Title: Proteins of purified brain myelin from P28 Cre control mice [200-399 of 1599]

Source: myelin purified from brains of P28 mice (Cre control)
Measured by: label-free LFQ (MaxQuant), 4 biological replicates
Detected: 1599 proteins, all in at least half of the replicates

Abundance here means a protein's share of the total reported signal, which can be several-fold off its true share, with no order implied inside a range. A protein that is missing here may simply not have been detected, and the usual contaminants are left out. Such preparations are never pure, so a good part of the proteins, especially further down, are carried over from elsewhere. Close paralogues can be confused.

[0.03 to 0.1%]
Gene,Description,Known location
Actb,"Actin, cytoplasmic 1",
Aldoc,Fructose-bisphosphate aldolase C,
Ap2a2,AP-2 complex subunit alpha-2,cell membrane and membrane
Ap2b1,AP-2 complex subunit beta,cell membrane and membrane
Ap2m1,AP-2 complex subunit mu,cell membrane and membrane
Arf6,ADP-ribosylation factor 6,cytoplasm and cytosol
Atp2a2,Sarcoplasmic/endoplasmic reticulum calcium ATPase 2,endoplasmic reticulum and sarcoplasmic reticulum membrane
Atp2b1,Plasma membrane calcium-transporting ATPase 1,cell membrane and basolateral cell membrane
Atp5f1d,"ATP synthase F(1) complex subunit delta, mitochondrial",mitochondrion
Atp6v0a1,V-type proton ATPase 116 kDa subunit a 1,cytoplasmic vesicle and clathrin-coated vesicle membrane
Atp6v1a,V-type proton ATPase catalytic subunit A,cytoplasm and cytosol
Baiap2,BAR/IMD domain-containing adapter protein 2,cytoplasm and membrane
Bdh1,"D-beta-hydroxybutyrate dehydrogenase, mitochondrial",mitochondrion
Ca14,Carbonic anhydrase 14,membrane
Cadm2,Cell adhesion molecule 2,cell membrane and synapse
Capn5,Calpain-5,
Cct3,T-complex protein 1 subunit gamma,cytoplasm
Cd47,Leukocyte surface antigen CD47,cell membrane
Cdc42,Cell division control protein 42 homolog,cell membrane and midbody
Cisd1,CDGSH iron-sulfur domain-containing protein 1,mitochondrion
Cntnap2,Contactin-associated protein-like 2,membrane and cell projection
Cox5b,"Cytochrome c oxidase subunit 5B, mitochondrial",mitochondrion
Cox6b1,Cytochrome c oxidase subunit 6B1,mitochondrion
Cpm,Carboxypeptidase M,cell membrane
Daam1,Disheveled-associated activator of morphogenesis 1,cytoplasm and cytoskeleton
Dip2b,Disco-interacting protein 2 homolog B,cell projection and dendrite
Dlg4,Disks large homolog 4,cell membrane and postsynaptic density
Dnajc5,DnaJ homolog subfamily C member 5,cytoplasm and cytosol
Dnm3,Dynamin-3,cytoplasm and cytoskeleton
Dpp6,A-type potassium channel modulatory protein DPP6,cell membrane
Dynll2,"Dynein light chain 2, cytoplasmic",cytoplasm and cytoskeleton
Endod1,Endonuclease domain-containing 1 protein,secreted
Epb41l2,Band 4.1-like protein 2,cytoplasm and cytoskeleton
Ezr,Ezrin,apical cell membrane and cell projection
Fasn,Fatty acid synthase,cytoplasm and melanosome
Fmnl2,Formin-like protein 2,
Gas7,Growth arrest-specific protein 7,cytoplasm
Gdi2,Rab GDP dissociation inhibitor beta,cytoplasm and membrane
Glud1,"Glutamate dehydrogenase 1, mitochondrial",mitochondrion and endoplasmic reticulum
Gna13,Guanine nucleotide-binding protein subunit alpha-13,membrane and melanosome
Gnas,Guanine nucleotide-binding protein G(s) subunit alpha isoforms short,cell membrane
Gpd2,"Glycerol-3-phosphate dehydrogenase, mitochondrial",mitochondrion
Hcn2,Potassium/sodium hyperpolarization-activated cyclic nucleotide-gated channel 2,cell membrane
Hepacam,Hepatic and glial cell adhesion molecule,cytoplasm and cell membrane
Hexb,Beta-hexosaminidase subunit beta,lysosome and cytoplasmic vesicle
Hnrnpm,Heterogeneous nuclear ribonucleoprotein M,nucleus
Hsp90aa1,Heat shock protein HSP 90-alpha,nucleus and cytoplasm
Hsp90ab1,Heat shock protein HSP 90-beta,cytoplasm and melanosome
Hspa12a,Heat shock 70 kDa protein 12A,cytoplasm and nucleus
Ina,Alpha-internexin,
Itpr1,"Inositol 1,4,5-trisphosphate-gated calcium channel ITPR1",endoplasmic reticulum and cytoplasmic vesicle
Kcna1,Potassium voltage-gated channel subfamily A member 1,cell membrane and cell projection
Ldhb,L-lactate dehydrogenase B chain,cytoplasm and mitochondrion
Lrrc57,Leucine-rich repeat-containing protein 57,membrane
Map1a,Microtubule-associated protein 1A,cytoplasm and cytoskeleton
Map1b,Microtubule-associated protein 1B,cytoplasm and cytoskeleton
Mapt,Microtubule-associated protein tau,cytoplasm and cytosol
Mdh1,"Malate dehydrogenase, cytoplasmic",cytoplasm and cytosol
Mpp2,MAGUK p55 subfamily member 2,cell projection and dendrite
Mtch2,Mitochondrial carrier homolog 2,mitochondrion
Myh10,Myosin-10,cell projection and lamellipodium
Ndufa12,NADH dehydrogenase [ubiquinone] 1 alpha subcomplex subunit 12,mitochondrion
Ndufa13,NADH dehydrogenase [ubiquinone] 1 alpha subcomplex subunit 13,mitochondrion and nucleus
Ndufa6,NADH dehydrogenase [ubiquinone] 1 alpha subcomplex subunit 6,mitochondrion
Ndufa8,NADH dehydrogenase [ubiquinone] 1 alpha subcomplex subunit 8,mitochondrion
Ndufb4,NADH dehydrogenase [ubiquinone] 1 beta subcomplex subunit 4,mitochondrion
Ndufs2,"NADH dehydrogenase [ubiquinone] iron-sulfur protein 2, mitochondrial",mitochondrion
Ndufs3,"NADH dehydrogenase [ubiquinone] iron-sulfur protein 3, mitochondrial",mitochondrion
Ntm,Neurotrimin,cell membrane
Opalin,Opalin,cell membrane
Pdia3,Protein disulfide-isomerase A3,endoplasmic reticulum and melanosome
Pfkm,"ATP-dependent 6-phosphofructokinase, muscle type",cytoplasm and cell projection
Pgk1,Phosphoglycerate kinase 1,cytoplasm and cytosol
Phb1,Prohibitin 1,mitochondrion and nucleus
Plcb4,Phosphoinositide phospholipase C,
Ppia,Peptidyl-prolyl cis-trans isomerase A,cytoplasm and secreted
Prkca,Protein kinase C alpha type,cytoplasm and cell membrane
Prkce,Protein kinase C epsilon type,cytoplasm and cytoskeleton
Prnp,Major prion protein,cell membrane and Golgi
Rab35,Ras-related protein Rab-35,cell membrane and membrane
Rab3a,Ras-related protein Rab-3A,cytoplasm and cytosol
Rab5c,Ras-related protein Rab-5C,cell membrane and early endosome membrane
Rab6a,Ras-related protein Rab-6A,Golgi and cytoplasmic vesicle
Rab7a,Ras-related protein Rab-7a,cytoplasmic vesicle and phagosome membrane
Rala,Ras-related protein Ral-A,cell membrane and cleavage furrow
Rtn3,Reticulon-3,endoplasmic reticulum and Golgi
Sdhb,"Succinate dehydrogenase [ubiquinone] iron-sulfur subunit, mitochondrial",mitochondrion
Serinc5,Serine incorporator 5,cell membrane
Sfxn3,Sideroflexin-3,mitochondrion
Sirpa,Tyrosine-protein phosphatase non-receptor type substrate 1,membrane
Slc12a5,Solute carrier family 12 member 5,cell membrane and cell projection
Slc25a22,Mitochondrial glutamate carrier 1,mitochondrion
Stx1a,Syntaxin-1A,cytoplasmic vesicle and secretory vesicle
Syn2,Synapsin-2,synapse
Syngap1,Ras/Rap GTPase-activating protein SynGAP,membrane and synapse
Sypl1,Synaptophysin-like protein 1,cytoplasmic vesicle membrane and melanosome
Tbc1d10b,TBC1 domain family member 10B,cytoplasm
Tbc1d24,TBC1 domain family member 24,cell membrane and cytoplasm
Tjp2,Tight junction protein 2,cell junction and adherens junction
Tomm70,Mitochondrial import receptor subunit TOM70,mitochondrion
Tuba1b,Tubulin alpha-1B chain,cytoplasm and cytoskeleton
Tufm,"Elongation factor Tu, mitochondrial",mitochondrion
Uqcrq,Cytochrome b-c1 complex subunit 8,mitochondrion
Vamp2,Vesicle-associated membrane protein 2,cytoplasmic vesicle and secretory vesicle
Ywhae,14-3-3 protein epsilon,nucleus and cytoplasm
Ywhag,14-3-3 protein gamma,cytoplasm and cytosol

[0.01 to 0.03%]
Gene,Protein name,Known location
Ahcyl1,S-adenosylhomocysteine hydrolase-like protein 1,endoplasmic reticulum and cytoplasm
Ank2,Ankyrin-2,cytoplasm and cytoskeleton
Anln,Anillin,nucleus and cytoplasm
Atp2b3,Calcium-transporting ATPase,
Atp5f1e,"ATP synthase F(1) complex subunit epsilon, mitochondrial",mitochondrion
Atp5me,"ATP synthase F(0) complex subunit e, mitochondrial",mitochondrion
Atp5mk,"ATP synthase F(0) complex subunit k, mitochondrial",mitochondrion
Atp6v0c,V-type proton ATPase 16 kDa proteolipid subunit c,cytoplasmic vesicle and clathrin-coated vesicle membrane
Atp6v0d1,V-type proton ATPase subunit d 1,membrane and lysosome
Atp6v1b2,"V-type proton ATPase subunit B, brain isoform",apical cell membrane and melanosome
Canx,Calnexin,endoplasmic reticulum and mitochondrion
Cfl1,Cofilin-1,nucleus and cytoplasm
Clic4,Chloride intracellular channel protein 4,cytoplasm and cytoskeleton
Cnrip1,CB1 cannabinoid receptor-interacting protein 1,
Cntn2,Contactin-2,cell membrane
Crmp1,Dihydropyrimidinase-related protein 1,
Csrp1,Cysteine and glycine-rich protein 1,nucleus
Ctnnb1,Catenin beta-1,cytoplasm and nucleus
Cyfip2,Cytoplasmic FMR1-interacting protein 2,cytoplasm and nucleus
Dctn1,Dynactin subunit 1,
Dlat,"Dihydrolipoyllysine-residue acetyltransferase component of pyruvate dehydrogenase complex, mitochondrial",mitochondrion
Dld,"Dihydrolipoyl dehydrogenase, mitochondrial",mitochondrion and nucleus
Dlg1,Disks large homolog 1,cell membrane and basolateral cell membrane
Dock7,Dedicator of cytokinesis protein 7,cell projection and axon
Dsp,Desmoplakin,cell junction and desmosome
Eef2,Elongation factor 2,cytoplasm and nucleus
Exoc2,Exocyst complex component 2,midbody and midbody ring
Exoc4,Exocyst complex component 4,midbody and midbody ring
Exoc7,Exocyst complex component 7,cytoplasm and cytosol
Gdi1,Rab GDP dissociation inhibitor alpha,cytoplasm and Golgi
Gja1,Gap junction alpha-1 protein,cell membrane and cell junction
Gjb1,Gap junction beta-1 protein,cell membrane and cell junction
Gng3,Guanine nucleotide-binding protein G(I)/G(S)/G(O) subunit gamma-3,cell membrane
Golga7,Golgin subfamily A member 7,Golgi
Got1,"Aspartate aminotransferase, cytoplasmic",cytoplasm
H1-2,Histone H1.2,nucleus and chromosome
Hspa5,Endoplasmic reticulum chaperone BiP,endoplasmic reticulum and melanosome
Hspd1,"60 kDa heat shock protein, mitochondrial",mitochondrion
Idh3a,"Isocitrate dehydrogenase [NAD] subunit alpha, mitochondrial",mitochondrion
Idh3g,"Isocitrate dehydrogenase [NAD] subunit gamma 1, mitochondrial",mitochondrion
Jup,Junction plakoglobin,cell junction and adherens junction
Kcna2,Potassium voltage-gated channel subfamily A member 2,cell membrane and membrane
Kras,GTPase KRas,cell membrane and endomembrane system
Letm1,Mitochondrial proton/calcium exchanger protein,mitochondrion
Llgl1,Lethal(2) giant larvae protein homolog 1,early endosome membrane and Golgi
Ly6h,Lymphocyte antigen 6H,cell membrane
Map6,Microtubule-associated protein 6,cytoplasm and cytoskeleton
Marcks,Myristoylated alanine-rich C-kinase substrate,cell membrane and cytoplasm
Mpc2,Mitochondrial pyruvate carrier 2,mitochondrion
Myh9,Myosin-9,cytoplasm and cytoskeleton
Myo5a,Unconventional myosin-Va,
Myo6,Unconventional myosin-VI,Golgi and nucleus
Napb,Beta-soluble NSF attachment protein,membrane
Ncam2,Neural cell adhesion molecule 2,cell membrane
Ndufa10,"NADH dehydrogenase [ubiquinone] 1 alpha subcomplex subunit 10, mitochondrial",mitochondrion
Ndufab1,"Acyl carrier protein, mitochondrial",mitochondrion
Ndufb5,"NADH dehydrogenase [ubiquinone] 1 beta subcomplex subunit 5, mitochondrial",mitochondrion
Ndufb9,NADH dehydrogenase [ubiquinone] 1 beta subcomplex subunit 9,mitochondrion
Ndufc2,NADH dehydrogenase [ubiquinone] 1 subunit C2,mitochondrion
Nme1,Nucleoside diphosphate kinase A,cytoplasm and nucleus
Ogdh,2-oxoglutarate dehydrogenase complex component E1,mitochondrion and nucleus
Opcml,Opioid binding protein/cell adhesion molecule-like,
Oxct1,"Succinyl-CoA:3-ketoacid coenzyme A transferase 1, mitochondrial",mitochondrion
Ppp1ca,Serine/threonine-protein phosphatase PP1-alpha catalytic subunit,cytoplasm and nucleus
Prom1,Prominin-1,apical cell membrane and cell projection
Ptprd,Receptor-type tyrosine-protein phosphatase delta,membrane
Qdpr,Dihydropteridine reductase,
Rab11b,Ras-related protein Rab-11B,recycling endosome membrane and cytoplasmic vesicle
Rab14,Ras-related protein Rab-14,recycling endosome and early endosome membrane
Rab3c,Ras-related protein Rab-3C,cell membrane
Rap2a,Ras-related protein Rap-2a,midbody and cell projection
Reep5,Receptor expression-enhancing protein 5,endoplasmic reticulum and sarcoplasmic reticulum membrane
Rph3a,Rabphilin-3A,cytoplasmic vesicle and secretory vesicle
Samm50,Sorting and assembly machinery component 50 homolog,mitochondrion and cytoplasm
Sccpdh,Saccharopine dehydrogenase-like oxidoreductase,
Septin5,Septin,
Slc1a3,Excitatory amino acid transporter 1,cell membrane
Slc2a1,"Solute carrier family 2, facilitated glucose transporter member 1",cell membrane and photoreceptor inner segment
Slc4a4,Electrogenic sodium bicarbonate cotransporter 1,basolateral cell membrane and cell membrane
Slc6a1,Sodium- and chloride-dependent GABA transporter 1,cell membrane and presynapse
Slc6a11,Sodium- and chloride-dependent GABA transporter 3,cell membrane
Snap91,Clathrin coat assembly protein AP180,cell membrane and membrane
Sod2,"Superoxide dismutase [Mn], mitochondrial",mitochondrion
Src,Proto-oncogene tyrosine-protein kinase Src,cell membrane and mitochondrion
Stxbp3,Syntaxin-binding protein 3,cytoplasm and cytosol
Stxbp6,Syntaxin-binding protein 6,cytoplasm and membrane
Suclg1,"Succinate--CoA ligase [ADP/GDP-forming] subunit alpha, mitochondrial",mitochondrion
Syp,Synaptophysin,cytoplasmic vesicle and secretory vesicle
Tf,Serotransferrin,secreted
Tnr,Tenascin-R,secreted and extracellular space
Tpi1,Triosephosphate isomerase,cytoplasm
Tppp3,Tubulin polymerization-promoting protein family member 3,cytoplasm and cytoskeleton
Uqcrb,Cytochrome b-c1 complex subunit 7,mitochondrion
Ywhaq,14-3-3 protein theta,cytoplasm